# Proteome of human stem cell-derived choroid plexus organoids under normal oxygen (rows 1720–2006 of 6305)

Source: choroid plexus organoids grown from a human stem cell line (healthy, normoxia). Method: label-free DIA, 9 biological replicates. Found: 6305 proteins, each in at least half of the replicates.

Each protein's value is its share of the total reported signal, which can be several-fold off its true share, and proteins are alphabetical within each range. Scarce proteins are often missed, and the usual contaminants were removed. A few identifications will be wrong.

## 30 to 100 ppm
gene_name	description
AAMP	Angio-associated migratory cell protein
AARSD1	Alanyl-tRNA editing protein Aarsd1
ABCF1	ATP-binding cassette sub-family F member 1
ABHD10	Palmitoyl-protein thioesterase ABHD10, mitochondrial
ABI1	Abl interactor 1
ACBD3	Golgi resident protein GCP60
ACSS1	Acetyl-coenzyme A synthetase 2-like, mitochondrial
ADAM10	Disintegrin and metalloproteinase domain-containing protein 10
AIDA	Axin interactor, dorsalization-associated protein
AKR1D1	Aldo-keto reductase family 1 member D1
AMACR	Alpha-methylacyl-CoA racemase
ANKFY1	Rabankyrin-5
ARMT1	Damage-control phosphatase ARMT1
ASMTL	Probable bifunctional dTTP/UTP pyrophosphatase/methyltransferase protein
ATP2A2	Sarcoplasmic/endoplasmic reticulum calcium ATPase 2
ATP2B4	Plasma membrane calcium-transporting ATPase 4
ATP5ME	ATP synthase F(0) complex subunit e, mitochondrial
ATP6V1G1	V-type proton ATPase subunit G 1
BACC1	BPTF-associated chromatin complex component 1
BAG2	BAG family molecular chaperone regulator 2
BOD1L1	Biorientation of chromosomes in cell division protein 1-like 1
BPGM	Bisphosphoglycerate mutase
BPHL	Serine hydrolase BPHL
BROX	BRO1 domain-containing protein BROX
C11orf68	UPF0696 protein C11orf68
C1S	Complement C1s subcomponent
CARS2	Probable cysteine--tRNA ligase, mitochondrial
CBR4	3-oxoacyl-[acyl-carrier-protein] reductase
CBX3	Chromobox protein homolog 3
CCDC124	Coiled-coil domain-containing protein 124
CCDC9	Coiled-coil domain-containing protein 9
CD163	Scavenger receptor cysteine-rich type 1 protein M130
CHAMP1	Chromosome alignment-maintaining phosphoprotein 1
CHPF	Chondroitin sulfate synthase 2
CLIP2	CAP-Gly domain-containing linker protein 2
CLSTN1	Calsyntenin-1
COL11A1	Collagen alpha-1(XI) chain
COL4A1	Collagen alpha-1(IV) chain
COLEC12	Collectin-12
COPE	Coatomer subunit epsilon
COPS6	COP9 signalosome complex subunit 6
COPS7A	COP9 signalosome complex subunit 7a
COPS8	COP9 signalosome complex subunit 8
CORO7	Coronin-7
COX5B	Cytochrome c oxidase subunit 5B, mitochondrial
CPD	Carboxypeptidase D
CPSF3	Cleavage and polyadenylation specificity factor subunit 3
CPSF7	Cleavage and polyadenylation specificity factor subunit 7
CPZ	Carboxypeptidase Z
CREB1	Cyclic AMP-responsive element-binding protein 1
CRYAB	Alpha-crystallin B chain
CSE1L	Exportin-2
CSK	Tyrosine-protein kinase CSK
CSRP1	Cysteine and glycine-rich protein 1
CTBS	Di-N-acetylchitobiase
CTSA	Lysosomal protective protein
CYB5R3	NADH-cytochrome b5 reductase 3
CYFIP1	Cytoplasmic FMR1-interacting protein 1
DBT	Lipoamide acyltransferase component of branched-chain alpha-keto acid dehydrogenase complex, mitochondrial
DCTD	Deoxycytidylate deaminase
DCTN3	Dynactin subunit 3
DCTN4	Dynactin subunit 4
DCTPP1	dCTP pyrophosphatase 1
DDX5	Probable ATP-dependent RNA helicase DDX5
DFFA	DNA fragmentation factor subunit alpha
DHTKD1	2-oxoadipate dehydrogenase complex component E1
DR1	Protein Dr1
DTD1	D-aminoacyl-tRNA deacylase 1
DUSP23	Dual specificity protein phosphatase 23
DYNC1LI1	Cytoplasmic dynein 1 light intermediate chain 1
DYNLL2	Dynein light chain 2, cytoplasmic
ECHDC2	Enoyl-CoA hydratase domain-containing protein 2, mitochondrial
EDC4	Enhancer of mRNA-decapping protein 4
EDF1	Endothelial differentiation-related factor 1
EHD1	EH domain-containing protein 1
EIF3E	Eukaryotic translation initiation factor 3 subunit E
EIF3I	Eukaryotic translation initiation factor 3 subunit I
EIF3K	Eukaryotic translation initiation factor 3 subunit K
EMG1	Ribosomal RNA small subunit methyltransferase NEP1
EP300	Histone acetyltransferase p300
EPCAM	Epithelial cell adhesion molecule
EPS8L2	Epidermal growth factor receptor kinase substrate 8-like protein 2
EPS8L3	Epidermal growth factor receptor kinase substrate 8-like protein 3
ERAP2	Endoplasmic reticulum aminopeptidase 2
ERLIN2	Erlin-2
F11R	Junctional adhesion molecule A
FABP7	Fatty acid-binding protein, brain
FAM114A1	Protein NOXP20
FAM120A	Constitutive coactivator of PPAR-gamma-like protein 1
FBXW2	F-box/WD repeat-containing protein 2
FLRT3	Leucine-rich repeat transmembrane protein FLRT3
FMR1	Fragile X messenger ribonucleoprotein 1
FNTB	Protein farnesyltransferase subunit beta
FOXK1	Forkhead box protein K1
FTO	Alpha-ketoglutarate-dependent dioxygenase FTO
GAR1	H/ACA ribonucleoprotein complex subunit 1
GCSH	Glycine cleavage system H protein, mitochondrial
GFPT2	Glutamine--fructose-6-phosphate aminotransferase [isomerizing] 2
GGPS1	Geranylgeranyl pyrophosphate synthase
GLIPR2	Golgi-associated plant pathogenesis-related protein 1
GLRX	Glutaredoxin-1
GOLGA4	Golgin subfamily A member 4
GPX2	Glutathione peroxidase 2
GRWD1	Glutamate-rich WD repeat-containing protein 1
GTF2B	Transcription initiation factor IIB
GUK1	Guanylate kinase
HDDC2	5'-deoxynucleotidase HDDC2
HLA-A	HLA class I histocompatibility antigen, A alpha chain
HSPA14	Heat shock 70 kDa protein 14
HTATSF1	17S U2 SnRNP complex component HTATSF1
IGFBP2	Insulin-like growth factor-binding protein 2
IL6ST	Interleukin-6 receptor subunit beta
IMMT	MICOS complex subunit MIC60
INA	Alpha-internexin
IRF2BPL	Probable E3 ubiquitin-protein ligase IRF2BPL
ITGAV	Integrin alpha-V
ITSN1	Intersectin-1
IWS1	Protein IWS1 homolog
KIF2A	Kinesin-like protein KIF2A
LACTB2	Endoribonuclease LACTB2
LAMA2	Laminin subunit alpha-2
LAMA3	Laminin subunit alpha-3
LAMB3	Laminin subunit beta-3
LAMC2	Laminin subunit gamma-2
LIMS1	LIM and senescent cell antigen-like-containing domain protein 1
LIN7C	Protein lin-7 homolog C
LLGL1	Lethal(2) giant larvae protein homolog 1
LSM4	U6 snRNA-associated Sm-like protein LSm4
LUC7L3	Luc7-like protein 3
LYPLA2	Acyl-protein thioesterase 2
LYPLAL1	Lysophospholipase-like protein 1
MAP1A	Microtubule-associated protein 1A
MAPK14	Mitogen-activated protein kinase 14
MCM2	DNA replication licensing factor MCM2
MCM6	DNA replication licensing factor MCM6
MECP2	Methyl-CpG-binding protein 2
MFGE8	Lactadherin
MRPL17	Large ribosomal subunit protein bL17m
MRPL24	Large ribosomal subunit protein uL24m
MRPL28	Large ribosomal subunit protein bL28m
MRPL39	Large ribosomal subunit protein mL39
MRPL44	Large ribosomal subunit protein mL44
MRPL50	Large ribosomal subunit protein mL50
MRPL58	Large ribosomal subunit protein mL62
MRPS22	Small ribosomal subunit protein mS22
MSH2	DNA mismatch repair protein Msh2
MT-CO2	Cytochrome c oxidase subunit 2
MXRA5	Matrix-remodeling-associated protein 5
MYH2	Myosin-2
MYO1B	Unconventional myosin-Ib
NADSYN1	Glutamine-dependent NAD(+) synthetase
NAT10	RNA cytidine acetyltransferase
NENF	Neudesin
NEO1	Neogenin
NHP2	H/ACA ribonucleoprotein complex subunit 2
NOTCH2	Neurogenic locus notch homolog protein 2
NSUN2	RNA cytosine C(5)-methyltransferase NSUN2
NTMT1	N-terminal Xaa-Pro-Lys N-methyltransferase 1
NUCKS1	Nuclear ubiquitous casein and cyclin-dependent kinase substrate 1
NUDCD2	NudC domain-containing protein 2
NUDT3	Diphosphoinositol polyphosphate phosphohydrolase 1
NUP37	Nucleoporin Nup37
NXN	Nucleoredoxin
OSBPL9	Oxysterol-binding protein-related protein 9
P3H4	Endoplasmic reticulum protein SC65
PADI2	Protein-arginine deiminase type-2
PAK2	Serine/threonine-protein kinase PAK 2
PARG	Poly(ADP-ribose) glycohydrolase
PAXX	Protein PAXX
PCYT2	Ethanolamine-phosphate cytidylyltransferase
PDLIM4	PDZ and LIM domain protein 4
PDLIM7	PDZ and LIM domain protein 7
PEA15	Astrocytic phosphoprotein PEA-15
PEF1	Peflin
PFKFB2	6-phosphofructo-2-kinase/fructose-2,6-bisphosphatase 2
PGGT1B	Geranylgeranyl transferase type-1 subunit beta
PGK2	Phosphoglycerate kinase 2
PIN1	Peptidyl-prolyl cis-trans isomerase NIMA-interacting 1
PLA2G15	Lysosomal phospholipase A and acyltransferase
PM20D2	Xaa-Arg dipeptidase
PNN	Pinin
PON2	Serum paraoxonase/arylesterase 2
POR	NADPH--cytochrome P450 reductase
PPID	Peptidyl-prolyl cis-trans isomerase D
PPIH	Peptidyl-prolyl cis-trans isomerase H
PRPSAP1	Phosphoribosyl pyrophosphate synthase-associated protein 1
PSMB10	Proteasome subunit beta type-10
PTGES	Prostaglandin E synthase
PTGFRN	Prostaglandin F2 receptor negative regulator
PTGR2	Prostaglandin reductase 2
PTTG1IP	Pituitary tumor-transforming gene 1 protein-interacting protein
PUDP	Pseudouridine-5'-phosphatase
PURB	Transcriptional regulator protein Pur-beta
QKI	KH domain-containing RNA-binding protein QKI
QNG1	Queuosine 5'-phosphate N-glycosylase/hydrolase
QTRT2	Queuine tRNA-ribosyltransferase accessory subunit 2
RAB18	Ras-related protein Rab-18
RAB1C/RAB1B	Putative Ras-related protein Rab-1C
RAB21	Ras-related protein Rab-21
RAB23	Ras-related protein Rab-23
RAB5A	Ras-related protein Rab-5A
RAB8A	Ras-related protein Rab-8A
RAD50	DNA repair protein RAD50
RALB	Ras-related protein Ral-B
RANGAP1	Ran GTPase-activating protein 1
RAP2A/RAP2B/RAP2C	Ras-related protein Rap-2a
RBBP7	Histone-binding protein RBBP7
RBM10	RNA-binding protein 10
RBM3	RNA-binding protein 3
RBMXL2/RBMX	RNA-binding motif protein, X-linked-like-2
RCC1L	RCC1-like G exchanging factor-like protein
RGN	Regucalcin
ROCK1	Rho-associated protein kinase 1
RPL37A	Large ribosomal subunit protein eL43
RPS15	Small ribosomal subunit protein uS19
RPS24	Small ribosomal subunit protein eS24
RSF1	Remodeling and spacing factor 1
RSU1	Ras suppressor protein 1
SAMHD1	Deoxynucleoside triphosphate triphosphohydrolase SAMHD1
SDSL	Serine dehydratase-like
SEC23IP	SEC23-interacting protein
SEC24D	Protein transport protein Sec24D
SEPHS1	Selenide, water dikinase 1
SERPINB10	Serpin B10
SERPINE2	Glia-derived nexin
SF3B4	Splicing factor 3B subunit 4
SFXN1	Sideroflexin-1
SHPK	Sedoheptulokinase
SLC11A2	Natural resistance-associated macrophage protein 2
SLC25A1	Tricarboxylate transport protein, mitochondrial
SLC25A13	Electrogenic aspartate/glutamate antiporter SLC25A13, mitochondrial
SLC25A4/SLC25A6	ADP/ATP translocase 1
SLC2A3	Solute carrier family 2, facilitated glucose transporter member 3
SLC35F6	Solute carrier family 35 member F6
SLIRP	SRA stem-loop-interacting RNA-binding protein, mitochondrial
SLIT2	Slit homolog 2 protein
SLTM	SAFB-like transcription modulator
SMARCC2	SWI/SNF complex subunit SMARCC2
SMYD5	Protein-lysine N-trimethyltransferase SMYD5
SNRPB2	U2 small nuclear ribonucleoprotein B''
SNX27	Sorting nexin-27
SPAG9	C-Jun-amino-terminal kinase-interacting protein 4
SPRYD4	SPRY domain-containing protein 4
SRC	Proto-oncogene tyrosine-protein kinase Src
SRP54	Signal recognition particle subunit SRP54
SRP68	Signal recognition particle subunit SRP68
SSR4	Translocon-associated protein subunit delta
STK17A	Serine/threonine-protein kinase 17A
STOM	Stomatin
STOML2	Stomatin-like protein 2, mitochondrial
STRN4	Striatin-4
STXBP2	Syntaxin-binding protein 2
SUOX	Sulfite oxidase, mitochondrial
SWAP70	Switch-associated protein 70
TAGLN	Transgelin
TATDN1	Deoxyribonuclease TATDN1
TJP1	Tight junction protein 1
TMEM109	Voltage-gated monoatomic cation channel TMEM109
TMLHE	Trimethyllysine dioxygenase, mitochondrial
TNPO1	Transportin-1
TOP2B	DNA topoisomerase 2-beta
TPCN1	Two pore channel protein 1
TRIM21	E3 ubiquitin-protein ligase TRIM21
TRIM41	E3 ubiquitin-protein ligase TRIM41
TRMT112	Multifunctional methyltransferase subunit TRM112-like protein
TSNAX	Translin-associated protein X
TTC9C	Tetratricopeptide repeat protein 9C
UBAP2L	Ubiquitin-associated protein 2-like
UBE2K	Ubiquitin-conjugating enzyme E2 K
UBE2M	NEDD8-conjugating enzyme Ubc12
UBFD1	Ubiquitin domain-containing protein UBFD1
UBXN1	UBX domain-containing protein 1
UBXN7	UBX domain-containing protein 7
UFL1	E3 UFM1-protein ligase 1
USP39	Ubiquitin carboxyl-terminal hydrolase 39
USP8	Ubiquitin carboxyl-terminal hydrolase 8
VBP1	Prefoldin subunit 3
VDAC3	Non-selective voltage-gated ion channel VDAC3
VPS25	Vacuolar protein-sorting-associated protein 25
WASHC2A/WASHC2C	WASH complex subunit 2A
WDR13	WD repeat-containing protein 13
WDR18	WD repeat-containing protein 18
WDR5	WD repeat-containing protein 5
WDR81	WD repeat-containing protein 81
ZC3HAV1	Zinc finger CCCH-type antiviral protein 1
ZCCHC3	Zinc finger CCHC domain-containing protein 3
ZFP64	Zinc finger protein 64